**lpd3, Dihydrolipoyl dehydrogenase 3 in Pseudomonas aeruginosa [Q9HUY1]**

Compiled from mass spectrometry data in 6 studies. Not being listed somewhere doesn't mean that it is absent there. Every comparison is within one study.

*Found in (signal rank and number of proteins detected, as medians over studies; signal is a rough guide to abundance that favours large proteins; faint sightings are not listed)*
pellicle biofilm: #540 of 1800 (1 study)
cultured cells: #1700 of 3300 (6 studies, 1300 to 2600)

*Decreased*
Pseudomonas aeruginosa cultured in LB medium to early stationary phase | oxaborole-resistant mutant 7 vs wild type | 1.9x (n=4)
Pseudomonas aeruginosa cultured in LB medium to early stationary phase | oxaborole-resistant mutant 10 vs wild type | 2.7x (n=4)
Pseudomonas aeruginosa cultured in LB medium to early stationary phase | oxaborole-resistant mutant 11 vs wild type | 2.8x (n=4)
Pseudomonas aeruginosa UCBPP-PA14 cells in MOPS minimal medium | nutrient-replete growth vs 48 h nitrogen starvation | 4.6x (n=4)